**3-Pyridylacetic acid**

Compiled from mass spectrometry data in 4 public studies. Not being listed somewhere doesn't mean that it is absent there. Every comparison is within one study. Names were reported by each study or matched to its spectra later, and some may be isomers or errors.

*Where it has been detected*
urine (Homo sapiens) — 2 studies
heart (Mus musculus) — 1 study
liver (Mus musculus) — 1 study

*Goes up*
blood plasma of women with breast cancer vs blood plasma of women | stage 1 breast cancer vs healthy controls | 3× (n=19)